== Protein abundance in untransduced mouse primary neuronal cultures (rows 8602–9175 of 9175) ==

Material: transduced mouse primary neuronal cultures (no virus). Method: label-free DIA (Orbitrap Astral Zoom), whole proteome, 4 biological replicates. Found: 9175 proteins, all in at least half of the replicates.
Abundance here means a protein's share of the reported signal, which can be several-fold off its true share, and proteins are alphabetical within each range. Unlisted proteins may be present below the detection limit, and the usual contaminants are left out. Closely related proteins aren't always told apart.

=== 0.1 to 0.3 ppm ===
  Abcc10 – ATP-binding cassette sub-family C member 10
  Accs – 1-aminocyclopropane-1-carboxylate synthase-like protein 1
  Adam17 – Disintegrin and metalloproteinase domain-containing protein 17
  Adprm – Manganese-dependent ADP-ribose/CDP-alcohol diphosphatase
  Aen – Apoptosis-enhancing nuclease
  Akr1c13 – Aldo-keto reductase family 1 member C13
  Alas1 – 5-aminolevulinate synthase, non-specific, mitochondrial
  Amer1 – APC membrane recruitment protein 1
  Amh – Muellerian-inhibiting factor
  Anapc11 – Anaphase-promoting complex subunit 11
  Ankrd29
  Arf3 – ADP-ribosylation factor 3
  Arv1 – Protein ARV1
  Atad2 – ATPase family AAA domain-containing protein 2
  Atraid – All-trans retinoic acid-induced differentiation factor
  Atrip – ATR-interacting protein
  Atxn7l2
  Avil – Advillin
  B2m – Beta-2-microglobulin
  B3GNT2 – N-acetyllactosaminide beta-1,3-N-acetylglucosaminyltransferase 2
  Bbc3 – Bcl-2-binding component 3
  Bcor – BCL-6 corepressor
  Bend5 – BEN domain-containing protein 5
  Bmp2k – BMP-2-inducible protein kinase
  Capn6 – Calpain-6
  Casq1 – Calsequestrin-1
  Ccdc28b – Coiled-coil domain-containing protein 28B
  Ccser1 – Serine-rich coiled-coil domain-containing protein 1
  Cd1d1 – Antigen-presenting glycoprotein CD1d1
  Cdadc1 – Cytidine and dCMP deaminase domain-containing protein 1
  Cenpb – Major centromere autoantigen B
  Cep55 – Centrosomal protein of 55 kDa
  Cep76 – Centrosomal protein of 76 kDa
  Chd1l – Chromodomain-helicase-DNA-binding protein 1-like
  Chrnb2 – Neuronal acetylcholine receptor subunit beta-2
  Chst12 – Carbohydrate sulfotransferase 12
  Ciao2a – Cytosolic iron-sulfur assembly component 2A
  Cilk1 – Serine/threonine-protein kinase ICK
  Clock – Circadian locomoter output cycles protein kaput
  Cmc1 – COX assembly mitochondrial protein homolog
  Cmtr2 – Cap-specific mRNA (nucleoside-2'-O-)-methyltransferase 2
  Cpq – Carboxypeptidase Q
  Cryzl2 – Quinone oxidoreductase-like protein 2
  Cxxc4 – CXXC-type zinc finger protein 4
  Dcaf17 – DDB1- and CUL4-associated factor 17
  Dcn – Decorin
  Desi2 – Deubiquitinase DESI2
  Dhdds – Dehydrodolichyl diphosphate synthase complex subunit Dhdds
  Dkk2 – Dickkopf-related protein 2
  Doc2b – Double C2-like domain-containing protein beta
  Dpf3 – Zinc finger protein DPF3
  Dpy19l4 – Probable C-mannosyltransferase DPY19L4
  Dzip1l – Cilium assembly protein DZIP1L
  Ecel1 – Endothelin-converting enzyme-like 1
  Egr4 – Early growth response protein 4
  Eif1b – Eukaryotic translation initiation factor 1b
  Eif3j1 – Eukaryotic translation initiation factor 3 subunit J-A
  Ell – RNA polymerase II elongation factor ELL
  Elovl1 – Very long chain fatty acid elongase 1
  Enpp2 – Autotaxin
  Enpp3 – Ectonucleotide pyrophosphatase/phosphodiesterase family member 3
  Ezh2 – Histone-lysine N-methyltransferase EZH2
  Faim2 – Protein lifeguard 2
  Fam131a – Protein FAM131A
  Fbxw4 – F-box/WD repeat-containing protein 4
  Fibcd1 – Fibrinogen C domain-containing protein 1
  Flnc – Filamin-C
  Flrt1 – Leucine-rich repeat transmembrane protein FLRT1
  Fpgt – Fucose-1-phosphate guanylyltransferase
  Fstl1 – Follistatin-related protein 1
  Galnt9
  Gpbp1 – Vasculin
  Gpr108 – Protein GPR108
  Gpr137 – Integral membrane protein GPR137
  Gpr37 – Prosaposin receptor GPR37
  Hacl1 – 2-hydroxyacyl-CoA lyase 1
  Hcrtr2 – Orexin receptor type 2
  Hhipl1 – HHIP-like protein 1
  Icam1 – Intercellular adhesion molecule 1
  Ifngr2
  Ift70b – Intraflagellar transport protein 70B
  Igdcc4 – Immunoglobulin superfamily DCC subclass member 4
  Igfbp2 – Insulin-like growth factor-binding protein 2
  Igtp – Immunity-related GTPase family M protein 3
  Ilrun – Protein ILRUN
  Ino80c – INO80 complex subunit C
  Irgm1 – Immunity-related GTPase family M protein 1
  Jam2 – Junctional adhesion molecule B
  Kcnab3 – Voltage-gated potassium channel subunit beta-3
  Kcnj2 – Inward rectifier potassium channel 2
  Kcnmb2 – Calcium-activated potassium channel subunit beta-2
  Kcnn3 – Small conductance calcium-activated potassium channel protein 3
  Kiaa0232 – Uncharacterized protein KIAA0232
  Kif23 – Kinesin-like protein KIF23
  Kifc1 – Kinesin-like protein KIFC1
  Klhl13 – Kelch-like protein 13
  Klhl17 – Kelch-like protein 17
  Klhl23 – Kelch-like protein 23
  Kmt5c – Histone-lysine N-methyltransferase KMT5C
  Lima1 – LIM domain and actin-binding protein 1
  Lrch3 – DISP complex protein LRCH3
  Lrif1 – Ligand-dependent nuclear receptor-interacting factor 1
  Lrrc75b – Leucine-rich repeat-containing protein 75B
  Maob – Amine oxidase [flavin-containing] B
  Map3k3 – Mitogen-activated protein kinase kinase kinase 3
  Med19 – Mediator of RNA polymerase II transcription subunit 19
  Med26 – Mediator of RNA polymerase II transcription subunit 26
  Med9 – Mediator of RNA polymerase II transcription subunit 9
  Mfap4 – Microfibril-associated glycoprotein 4
  Mfsd12 – Major facilitator superfamily domain-containing protein 12
  Mfsd14a – Hippocampus abundant transcript 1 protein
  Mgat4a – Alpha-1,3-mannosyl-glycoprotein 4-beta-N-acetylglucosaminyltransferase A
  Mier1 – Mesoderm induction early response protein 1
  Mllt6
  Mlx – Max-like protein X
  Mmp19 – Matrix metalloproteinase-19
  Mob3c – MOB kinase activator 3C
  Mocs1 – Molybdenum cofactor biosynthesis protein 1
  Myo1e – Unconventional myosin-Ie
  Myo9b – Unconventional myosin-IXb
  Myorg – Myogenesis-regulating glycosidase
  Nepro – Nucleolus and neural progenitor protein
  Nfic – Nuclear factor 1 C-type
  Nkapd1
  Nr2e1 – Nuclear receptor subfamily 2 group E member 1
  Nr4a2 – Nuclear receptor subfamily 4 group A member 2
  Nudt13 – NAD(P)H pyrophosphatase NUDT13, mitochondrial
  Orai1 – Calcium release-activated calcium channel protein 1
  Orc3 – Origin recognition complex subunit 3
  Pcdh15 – Protocadherin-15
  Pcdhgb2
  Pdgfc – Platelet-derived growth factor C
  Pet117 – Protein PET117 homolog, mitochondrial
  Pgap3 – GPI-specific phospholipase A2-like PGAP3
  Pias3 – E3 SUMO-protein ligase PIAS3
  Pkn2 – Serine/threonine-protein kinase N2
  Plcb3 – 1-phosphatidylinositol 4,5-bisphosphate phosphodiesterase beta-3
  Pld2 – Phospholipase D2
  Plekhj1 – Pleckstrin homology domain-containing family J member 1
  Pnpla2 – Patatin-like phospholipase domain-containing protein 2
  Pola2 – DNA polymerase alpha subunit B
  Polr1g – DNA-directed RNA polymerase I subunit RPA34
  Pou3f4 – POU domain, class 3, transcription factor 4
  Ppic – Peptidyl-prolyl cis-trans isomerase C
  Ppp1r13l – RelA-associated inhibitor
  Psmb10 – Proteasome subunit beta type-10
  Pwwp2a – PWWP domain-containing protein 2A
  Rad17 – Cell cycle checkpoint protein RAD17
  Rasl11b – Ras-like protein family member 11B
  Rbm4 – RNA-binding protein 4
  Rce1 – CAAX prenyl protease 2
  Rgl1 – Ral guanine nucleotide dissociation stimulator-like 1
  Rimklb – Beta-citrylglutamate synthase B
  Rnf128 – E3 ubiquitin-protein ligase RNF128
  Rnf220 – E3 ubiquitin-protein ligase Rnf220
  Rnft1 – E3 ubiquitin-protein ligase RNFT1
  Rpain – RPA-interacting protein
  Rpap2 – Putative RNA polymerase II subunit B1 CTD phosphatase Rpap2
  Rpe – Ribulose-phosphate 3-epimerase
  Rxylt1 – Ribitol-5-phosphate xylosyltransferase 1
  Samd9l – Sterile alpha motif domain-containing protein 9-like
  Secisbp2 – Selenocysteine insertion sequence-binding protein 2
  Selenbp1 – Methanethiol oxidase
  Sema5b – Semaphorin-5B
  Senp1 – Sentrin-specific protease 1
  Serpinb10 – Serpin B10
  Six3 – Homeobox protein SIX3
  Slc35c2 – Solute carrier family 35 member C2
  Slc41a1 – Solute carrier family 41 member 1
  Slc45a4 – Solute carrier family 45 member 4
  Slc46a1 – Proton-coupled folate transporter
  Smpdl3a – Cyclic GMP-AMP phosphodiesterase SMPDL3A
  Socs7 – Suppressor of cytokine signaling 7
  Spata13 – Spermatogenesis-associated protein 13
  Spint2 – Kunitz-type protease inhibitor 2
  Spry3 – Protein sprouty homolog 3
  Srxn1 – Sulfiredoxin-1
  Stard5 – StAR-related lipid transfer protein 5
  Stxbp4 – Syntaxin-binding protein 4
  Sufu – Suppressor of fused homolog
  Synj2 – Synaptojanin-2
  Tacc3 – Transforming acidic coiled-coil-containing protein 3
  Taf7 – Transcription initiation factor TFIID subunit 7
  Tapbp – Tapasin
  Tbc1d30 – TBC1 domain family member 30
  Tgfb2 – Transforming growth factor beta-2 proprotein
  Timeless – Protein timeless homolog
  Timm10b – Mitochondrial import inner membrane translocase subunit Tim10 B
  Tmem131l – Transmembrane protein 131-like
  Tmem17 – Transmembrane protein 17
  Tmem271rt – Transmembrane 217, retrotransposed
  Tom1l1 – TOM1-like protein 1
  Tomm6 – Mitochondrial import receptor subunit TOM6 homolog
  Tpm4 – Tropomyosin alpha-4 chain
  Trdmt1 – tRNA (cytosine(38)-C(5))-methyltransferase
  Trmt11 – tRNA (guanine(10)-N(2))-methyltransferase TRMT11
  Tsen15 – tRNA-splicing endonuclease subunit Sen15
  Tvp23a
  Tyms – Thymidylate synthase
  Uqcc4 – Ubiquinol-cytochrome c reductase complex assembly factor 4
  Usp21 – Ubiquitin carboxyl-terminal hydrolase 21
  Usp6nl – USP6 N-terminal-like protein
  Vamp1 – Vesicle-associated membrane protein 1
  Vmac – Vimentin-type intermediate filament-associated coiled-coil protein
  Washc3 – WASH complex subunit 3
  Yipf2 – Protein YIPF2
  Zbtb14 – Zinc finger and BTB domain-containing protein 14
  Zdhhc15 – Palmitoyltransferase ZDHHC15
  Zdhhc16 – Palmitoyltransferase ZDHHC16
  Zdhhc24 – Probable palmitoyltransferase ZDHHC24
  Zfp1006 – Zinc finger protein 1006
  Znf143 – Zinc finger protein 143
  Znf276 – Zinc finger protein 276
  Znf354c – Zinc finger protein 354C
  Znf445 – Zinc finger protein 445
  Znf524 – Zinc finger protein 524
  Znf569 – Zinc finger protein 569
  Znf652 – Zinc finger protein 652

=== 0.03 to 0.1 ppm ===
  Abhd3 – Phospholipase ABHD3
  Acot11 – Acyl-coenzyme A thioesterase 11
  Adgre5 – Adhesion G protein-coupled receptor E5
  Aff3 – AF4/FMR2 family member 3
  Agbl4 – Cytosolic carboxypeptidase 6
  Ahr
  Alg13 – UDP-N-acetylglucosamine transferase subunit ALG13
  Alkbh3 – Alpha-ketoglutarate-dependent dioxygenase alkB homolog 3
  Alkbh4 – Alpha-ketoglutarate-dependent dioxygenase alkB homolog 4
  Amotl1 – Angiomotin-like protein 1
  Apcdd1 – Protein APCDD1
  Arhgap42 – Rho GTPase-activating protein 42
  Arid4a – AT-rich interactive domain-containing protein 4A
  Asic4 – Acid-sensing ion channel 4
  Atg4d – Cysteine protease ATG4D
  Bach1 – Transcription regulator protein BACH1
  Bcorl1 – BCL-6 corepressor-like protein 1
  Bend6 – BEN domain-containing protein 6
  Bicral – BRD4-interacting chromatin-remodeling complex-associated protein-like
  Brca2 – Breast cancer type 2 susceptibility protein homolog
  C2cd3 – C2 domain-containing protein 3
  Capn15 – Calpain-15
  Cbln4 – Cerebellin-4
  Cby1 – Protein chibby homolog 1
  Ccdc142 – Coiled-coil domain-containing protein 142
  Ccl25 – C-C motif chemokine 25
  Ccn2 – CCN family member 2
  Ccser2 – Serine-rich coiled-coil domain-containing protein 2
  Cd109 – CD109 antigen
  Cdh12 – Cadherin-12
  Cdyl – Chromodomain Y-like protein
  Cenpk – Centromere protein K
  Cenpq – Centromere protein Q
  Cep250 – Centrosome-associated protein CEP250
  Cep63 – Centrosomal protein of 63 kDa
  Cfap97 – Cilia- and flagella-associated protein 97
  Chchd7 – Coiled-coil-helix-coiled-coil-helix domain-containing protein 7
  Chpt1 – Cholinephosphotransferase 1
  Chrna4 – Neuronal acetylcholine receptor subunit alpha-4
  Ckap2 – Cytoskeleton-associated protein 2
  Col25a1 – Collagen alpha-1(XXV) chain
  Cramp1 – Protein cramped-like
  Crtc2 – CREB-regulated transcription coactivator 2
  Cxxc5 – CXXC-type zinc finger protein 5
  Dact1 – Dapper homolog 1
  Dda1 – DET1- and DDB1-associated protein 1
  Ddc – Aromatic-L-amino-acid decarboxylase
  Dffb – DNA fragmentation factor subunit beta
  Dusp22 – Dual specificity protein phosphatase 22
  E2f3 – Transcription factor E2F3
  Eid2b
  Eif4e3 – Eukaryotic translation initiation factor 4E type 3
  Elf2 – ETS-related transcription factor Elf-2
  Elk1 – ETS domain-containing protein Elk-1
  Entpd7 – Ectonucleoside triphosphate diphosphohydrolase 7
  Entrep1 – Endosomal transmembrane epsin interactor 1
  Epha8 – Ephrin type-A receptor 8
  Ephx4 – Epoxide hydrolase 4
  Erich1
  Espl1 – Separin
  Etv3 – ETS translocation variant 3
  Fadd – FAS-associated death domain protein
  Fam149b1 – Primary cilium assembly protein FAM149B1
  Fbf1 – Fas-binding factor 1
  Fbxw17
  Fgl2 – Fibroleukin
  Fhdc1 – FH2 domain-containing protein 1
  Fhl3 – Four and a half LIM domains protein 3
  Fkbp10 – Peptidyl-prolyl cis-trans isomerase FKBP10
  Fosl2 – Fos-related antigen 2
  Fyco1 – FYVE and coiled-coil domain-containing protein 1
  Fzd9 – Frizzled-9
  Galnt18 – Polypeptide N-acetylgalactosaminyltransferase 18
  Gemin6 – Gem-associated protein 6
  Gls2 – Glutaminase liver isoform, mitochondrial
  Gpatch2l – G patch domain-containing protein 2-like
  Gpr176 – G-protein coupled receptor 176
  Gpr27 – Probable G-protein coupled receptor 27
  Gpr85 – Probable G-protein coupled receptor 85
  Grem1 – Gremlin-1
  Hells – Lymphocyte-specific helicase
  Herpud1 – Homocysteine-responsive endoplasmic reticulum-resident ubiquitin-like domain member 1 protein
  Hrh1 – Histamine H1 receptor
  Igfbp3 – Insulin-like growth factor-binding protein 3
  Jpt2 – Jupiter microtubule associated homolog 2
  Kcnj9 – G protein-activated inward rectifier potassium channel 3
  Kcnk12
  Klc3 – Kinesin light chain 3
  Klhdc1 – Kelch domain-containing protein 1
  Kmt5b – Histone-lysine N-methyltransferase KMT5B
  Leng9 – Leukocyte receptor cluster member 9
  Lgi3 – Leucine-rich repeat LGI family member 3
  Lnx2 – Ligand of Numb protein X 2
  Lpp – Lipoma-preferred partner homolog
  Lratd1 – Protein LRATD1
  Lrp4 – Low-density lipoprotein receptor-related protein 4
  Marchf7 – E3 ubiquitin-protein ligase MARCHF7
  Mbtps1 – Membrane-bound transcription factor site-1 protease
  Mettl4 – N(6)-adenine-specific methyltransferase METTL4
  Mex3c – RNA-binding E3 ubiquitin-protein ligase MEX3C
  Mif4gd – MIF4G domain-containing protein
  Mmadhc – Cobalamin trafficking protein CblD
  Msrb2 – Methionine-R-sulfoxide reductase B2, mitochondrial
  Mtm1 – Myotubularin
  Myd88 – Myeloid differentiation primary response protein MyD88
  Mzt2 – Mitotic-spindle organizing protein 2
  Napepld – N-acyl-phosphatidylethanolamine-hydrolyzing phospholipase D
  Nat8f4
  Nbn – Nibrin
  Nexmif – Neurite extension and migration factor
  Nfe2l1 – Endoplasmic reticulum membrane sensor NFE2L1
  Nfya – Nuclear transcription factor Y subunit alpha
  Ngf – Beta-nerve growth factor
  Nol12 – Nucleolar protein 12
  Nol7 – U3 small nucleolar RNA-associated protein NOL7
  Npas2 – Neuronal PAS domain-containing protein 2
  Nudt1 – Oxidized purine nucleoside triphosphate hydrolase
  Nus1 – Dehydrodolichyl diphosphate synthase complex subunit Nus1
  Ogg1 – N-glycosylase/DNA lyase
  Oma1 – Metalloendopeptidase OMA1, mitochondrial
  Osgepl1 – tRNA N6-adenosine threonylcarbamoyltransferase, mitochondrial
  Parp16 – Protein mono-ADP-ribosyltransferase PARP16
  Parp6 – Protein mono-ADP-ribosyltransferase PARP6
  Pcdhb10
  Pcdhb14 – Protocadherin beta-14
  Pdrg1 – p53 and DNA damage-regulated protein 1
  Phf20 – PHD finger protein 20
  Phtf2 – Protein PHTF2
  Phyh – Phytanoyl-CoA dioxygenase, peroxisomal
  Pigl – N-acetylglucosaminyl-phosphatidylinositol de-N-acetylase
  Plin3 – Perilipin-3
  Plpp4 – Phospholipid phosphatase 4
  Pltp – Phospholipid transfer protein
  Pm20d2 – Xaa-Arg dipeptidase
  Pola1 – DNA polymerase alpha catalytic subunit
  Poli – DNA polymerase iota
  Polr3gl – DNA-directed RNA polymerase III subunit RPC7-like
  Ppp2r3c – Serine/threonine-protein phosphatase 2A regulatory subunit B'' subunit gamma
  Pradc1 – Protease-associated domain-containing protein 1
  Prdm15 – PR domain zinc finger protein 15
  Prkn – E3 ubiquitin-protein ligase parkin
  Prr14 – Proline-rich protein 14
  Prr14l
  Ptpn3 – Tyrosine-protein phosphatase non-receptor type 3
  Rab11fip4 – Rab11 family-interacting protein 4
  Rab40b – Ras-related protein Rab-40B
  Rad51d – DNA repair protein RAD51 homolog 4
  Rbms3 – RNA-binding motif, single-stranded-interacting protein 3
  Rdh10 – Retinol dehydrogenase 10
  Recql5 – ATP-dependent DNA helicase Q5
  Rftn2 – Raftlin-2
  Rhbdd1 – Rhomboid-related protein 4
  Rhobtb1 – Rho-related BTB domain-containing protein 1
  Rhpn2 – Rhophilin-2
  Rita1 – RBPJ-interacting and tubulin-associated protein 1
  Rmnd5b – E3 ubiquitin-protein transferase RMND5B
  Rnf11 – RING finger protein 11
  Rnf115 – E3 ubiquitin-protein ligase RNF115
  Rnf149 – E3 ubiquitin-protein ligase RNF149
  Rnf169 – E3 ubiquitin-protein ligase RNF169
  Rnf181 – E3 ubiquitin-protein ligase RNF181
  Rnf217 – E3 ubiquitin-protein ligase RNF217
  Rplp2 – Large ribosomal subunit protein P2
  Rsrp1 – Arginine/serine-rich protein 1
  Rtkn – Rhotekin
  Rxra – Retinoic acid receptor RXR-alpha
  S1pr1 – Sphingosine 1-phosphate receptor 1
  Saysd1 – SAYSvFN domain-containing protein 1
  Scnm1 – Sodium channel modifier 1
  Sema3d – Semaphorin-3D
  Setmar – Histone-lysine N-methyltransferase SETMAR
  Sgcb – Beta-sarcoglycan
  Slc27a2 – Long-chain fatty acid transport protein 2
  Slc37a2 – Glucose-6-phosphate exchanger SLC37A2
  Slc9a9 – Sodium/hydrogen exchanger 9
  Smim10l1
  Smim20 – Small integral membrane protein 20
  Snn – Stannin
  Sntb1 – Beta-1-syntrophin
  Sowaha – Ankyrin repeat domain-containing protein SOWAHA
  Sp1 – Transcription factor Sp1
  Spindoc – Spindlin interactor and repressor of chromatin-binding protein
  Sqor – Sulfide:quinone oxidoreductase, mitochondrial
  Srrd – SRR1-like protein
  Stac – SH3 and cysteine-rich domain-containing protein
  Stk26 – Serine/threonine-protein kinase 26
  Stx4 – Syntaxin-4
  Synm – Synemin
  Synpo2 – Synaptopodin-2
  Tcf12 – Transcription factor 12
  Tfdp1 – Transcription factor Dp-1
  Th – Tyrosine 3-monooxygenase
  Tjp3 – Tight junction protein ZO-3
  Tmcc3 – Transmembrane and coiled-coil domain protein 3
  Tmem158 – Transmembrane protein 158
  Tmem183 – Transmembrane protein 183
  Tmlhe – Trimethyllysine dioxygenase, mitochondrial
  Tnfaip1 – BTB/POZ domain-containing adapter for CUL3-mediated RhoA degradation protein 2
  Trim39 – E3 ubiquitin-protein ligase TRIM39
  Trim45 – E3 ubiquitin-protein ligase TRIM45
  Trim56 – E3 ubiquitin-protein ligase TRIM56
  Trim66 – Tripartite motif-containing protein 66
  Tsc22d4 – TSC22 domain family protein 4
  Tsr2 – Pre-rRNA-processing protein TSR2 homolog
  Tssc4 – U5 small nuclear ribonucleoprotein TSSC4
  Tstd3 – Thiosulfate sulfurtransferase/rhodanese-like domain-containing protein 3
  Txnip – Thioredoxin-interacting protein
  Ubn2 – Ubinuclein-2
  Vangl1 – Vang-like protein 1
  Vwa1 – von Willebrand factor A domain-containing protein 1
  Wrap53 – Telomerase Cajal body protein 1
  Ypel3 – Protein yippee-like 3
  Zbtb10
  Zbtb17 – Zinc finger and BTB domain-containing protein 17
  Zbtb44 – Zinc finger and BTB domain-containing protein 44
  Zc3h10 – Zinc finger CCCH domain-containing protein 10
  Zc3h3 – Zinc finger CCCH domain-containing protein 3
  Zcchc3 – Zinc finger CCHC domain-containing protein 3
  Zfp646 – Zinc finger protein 646
  Zfp719
  Zfp777
  Zfp941
  Zmym1
  Znf428 – Zinc finger protein 428
  Zrsr2 – U2 small nuclear ribonucleoprotein auxiliary factor 35 kDa subunit-related protein 2

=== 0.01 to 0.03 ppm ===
  Aadat – Kynurenine/alpha-aminoadipate aminotransferase, mitochondrial
  Adam12 – Disintegrin and metalloproteinase domain-containing protein 12
  Adgra3 – Adhesion G protein-coupled receptor A3
  Arhgef10 – Rho guanine nucleotide exchange factor 10
  Arl4a – ADP-ribosylation factor-like protein 4A
  Arrdc3 – Arrestin domain-containing protein 3
  Atf6 – Cyclic AMP-dependent transcription factor ATF-6 alpha
  Bach2 – Transcription regulator protein BACH2
  Baiap2l2 – BAR/IMD domain-containing adapter protein 2-like 2
  Boc – Brother of CDO
  Brpf3 – Bromodomain and PHD finger-containing protein 3
  Capg – Macrophage-capping protein
  Cep68 – Centrosomal protein of 68 kDa
  Chadl – Chondroadherin-like protein
  Chga – Chromogranin-A
  Cks2 – Cyclin-dependent kinases regulatory subunit 2
  Cmtm5 – CKLF-like MARVEL transmembrane domain-containing protein 5
  Cnn2 – Calponin-2
  Crtap – Cartilage-associated protein
  Dchs2
  Dedd – Death effector domain-containing protein
  Det1 – DET1 homolog
  Eef2k – Eukaryotic elongation factor 2 kinase
  Efemp1 – EGF-containing fibulin-like extracellular matrix protein 1
  Eppk1 – Epiplakin
  Fez2 – Fasciculation and elongation protein zeta-2
  Foxo1 – Forkhead box protein O1
  Gmcl1 – Germ cell-less protein-like 1
  Gpx8 – Probable glutathione peroxidase 8
  Iftap – Intraflagellar transport-associated protein
  Igfbp7 – Insulin-like growth factor-binding protein 7
  Il18 – Interleukin-18
  Ipmk – Inositol polyphosphate multikinase
  Irf6 – Interferon regulatory factor 6
  Jade1 – Protein Jade-1
  Jmjd4 – 2-oxoglutarate and iron-dependent oxygenase JMJD4
  Klhdc8a – Kelch domain-containing protein 8A
  Lrig1 – Leucine-rich repeats and immunoglobulin-like domains protein 1
  Lrrc3 – Leucine-rich repeat-containing protein 3
  Ltbp3 – Latent-transforming growth factor beta-binding protein 3
  Map3k1 – Mitogen-activated protein kinase kinase kinase 1
  Map3k11 – Mitogen-activated protein kinase kinase kinase 11
  Marchf11 – E3 ubiquitin-protein ligase MARCHF11
  Mchr1 – Melanin-concentrating hormone receptor 1
  Mcrip2 – MAPK regulated corepressor interacting protein 2
  Mdm1 – Nuclear protein MDM1
  Med22 – Mediator of RNA polymerase II transcription subunit 22
  Megf9 – Multiple epidermal growth factor-like domains protein 9
  Mettl8 – tRNA N(3)-cytidine methyltransferase METTL8, mitochondrial
  Mfsd14b – Hippocampus abundant transcript-like protein 1
  Mllt10 – Protein AF-10
  Mrnip – MRN complex-interacting protein
  Mtf1 – Metal regulatory transcription factor 1
  Mysm1 – Deubiquitinase MYSM1
  Nipa2 – Magnesium transporter NIPA2
  Nr3c2 – Mineralocorticoid receptor
  Orc2 – Origin recognition complex subunit 2
  P4ha2 – Prolyl 4-hydroxylase subunit alpha-2
  Pcdhb22
  Pcolce2 – Procollagen C-endopeptidase enhancer 2
  Pdik1l – Serine/threonine-protein kinase PDIK1L
  Penk – Proenkephalin-A
  Phactr4 – Phosphatase and actin regulator 4
  Phykpl – 5-phosphohydroxy-L-lysine phospho-lyase
  Polr1d – DNA-directed RNA polymerases I and III subunit RPAC2
  Ppp1r1a – Protein phosphatase 1 regulatory subunit 1A
  Prelp – Prolargin
  Pros1 – Vitamin K-dependent protein S
  Rad9a – Cell cycle checkpoint control protein RAD9A
  Sclt1 – Sodium channel and clathrin linker 1
  Sdcbp2 – Syntenin-2
  Slbp – Histone RNA hairpin-binding protein
  Slc16a6 – Monocarboxylate transporter 7
  Slc19a2 – Thiamine transporter 1
  Snapc4 – snRNA-activating protein complex subunit 4
  Stk40 – Serine/threonine-protein kinase 40
  Syf2 – Pre-mRNA-splicing factor SYF2
  Tcaf2 – TRPM8 channel-associated factor 2
  Tctn1 – Tectonic-1
  Tesc – Calcineurin B homologous protein 3
  Tet2 – Methylcytosine dioxygenase TET2
  Tgfbi – Transforming growth factor-beta-induced protein ig-h3
  Thap4 – Peroxynitrite isomerase THAP4
  Tlcd3a – TLC domain-containing protein 3A
  Tm6sf1 – Transmembrane 6 superfamily member 1
  Topbp1 – DNA topoisomerase 2-binding protein 1
  Trpc5 – Short transient receptor potential channel 5
  Ubxn2a – UBX domain-containing protein 2A
  Ubxn8 – UBX domain-containing protein 8
  Wnt2 – Protein Wnt-2
  Zbtb3 – Zinc finger and BTB domain-containing protein 3
  Zbtb41 – Zinc finger and BTB domain-containing protein 41
  Zdhhc23 – Palmitoyltransferase ZDHHC23
  Zfp446
  Zfp799
  Zswim3 – Zinc finger SWIM domain-containing protein 3

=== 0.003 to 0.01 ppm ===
  Abtb2 – Ankyrin repeat and BTB/POZ domain-containing protein 2
  Ackr3 – Atypical chemokine receptor 3
  Adamts4 – A disintegrin and metalloproteinase with thrombospondin motifs 4
  Angel1 – Protein angel homolog 1
  Cep135 – Centrosomal protein of 135 kDa
  Gtf3a – Transcription factor IIIA
  Hirip3 – HIRA-interacting protein 3
  Itga9 – Integrin alpha-9
  Jun – Transcription factor Jun
  Kcnc4 – Voltage-gated potassium channel KCNC4
  Kcnk3 – Potassium channel subfamily K member 3
  Lcmt2 – tRNA wybutosine-synthesizing protein 4
  Midn – Midnolin
  Mob1b – MOB kinase activator 1B
  Ofd1 – Centriole and centriolar satellite protein OFD1
  P2rx4 – P2X purinoceptor 4
  Pdzrn4
  Piezo1 – Piezo-type mechanosensitive ion channel component 1
  Prkch – Protein kinase C eta type
  Pygo1 – Pygopus homolog 1
  Rad1 – Cell cycle checkpoint protein RAD1
  Snapc2 – snRNA-activating protein complex subunit 2
  Tap1 – Antigen peptide transporter 1
  Tcea2 – Transcription elongation factor A protein 2
  Tfpt – TCF3 fusion partner homolog
  Tmtc2 – Protein O-mannosyl-transferase TMTC2
  Trpm2 – Transient receptor potential cation channel subfamily M member 2
  Upf3a
  Zbtb34
  Zcchc7 – Zinc finger CCHC domain-containing protein 7
  Zfand2a – AN1-type zinc finger protein 2A
  Zfp202
  Znf467 – Zinc finger protein 467
  Znf518b – Zinc finger protein 518B

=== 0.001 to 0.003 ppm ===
  Hps4 – BLOC-3 complex member HPS4